# TOM9-2 (Mitochondrial import receptor subunit TOM9-2), Arabidopsis thaliana [Q9FNC9]

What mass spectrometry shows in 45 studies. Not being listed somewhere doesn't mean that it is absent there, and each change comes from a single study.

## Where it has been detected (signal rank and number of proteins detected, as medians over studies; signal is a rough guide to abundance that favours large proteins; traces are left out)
cultured cells; no. 360 of 3500 (3 studies, 290 to 1600)
embryo; no. 400 of 1900 (1 study)
seed; no. 1500 of 7800 (1 study)
leaf; no. 990 of 3000 (7 studies, 740 to 1800)
dry seed; no. 1000 of 2800 (1 study)
whole plant; no. 1300 of 4800 (4 studies, 550 to 2200)
seedling; no. 1400 of 4300 (13 studies, middle half 1200 to 2500)
root; no. 1800 of 7100 (4 studies, 1300 to 2700)
cell suspension culture; no. 1700 of 4800 (1 study)
shoot; no. 1900 of 4400 (3 studies, 1700 to 2800)
leaf epidermis (Arabidopsis thaliana with Fusarium graminearum); no. 2200 of 3600 (1 study)
mature pollen; no. 2200 of 3700 (1 study)
rosette; no. 2800 of 4600 (2 studies, 2000 to 3600)
leaf epidermis; no. 2500 of 3700 (1 study)

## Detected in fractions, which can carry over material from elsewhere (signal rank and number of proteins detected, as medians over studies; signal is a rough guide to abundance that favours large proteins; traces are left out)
root, plasma membrane; no. 360 of 4800 (1 study)
chloroplasts; no. 570 of 3700 (1 study)
leaf, thylakoid membranes; no. 550 of 2000 (1 study)
leaf, membranes; no. 770 of 2600 (1 study)

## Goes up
light-grown vs dark-grown — Arabidopsis thaliana cell suspension cultures — 1.6× (n=4)

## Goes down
Cvi-0 vs Col-0, imbibed seeds, monosomal fraction — seeds of Arabidopsis thaliana accession Cvi-0 vs seeds of Arabidopsis thaliana accession Col-0 — 7.2× (n=3)
carbon starvation vs control with carbon, in atg5 knockout — Arabidopsis thaliana plants — 1.8× (n=4)
carbon starvation vs control with carbon, in atg7 knockout — Arabidopsis thaliana plants — 1.9× (n=4)
carbon starvation vs control with carbon, in atg8 nine-gene mutant — Arabidopsis thaliana plants — 1.7× (n=4)

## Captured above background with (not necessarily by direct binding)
mRACE pull-down of MTF-labelled mitochondria vs wild-type negative control, seedlings — mRACE affinity purifications from seedlings of Arabidopsis thaliana — 2× (n=4)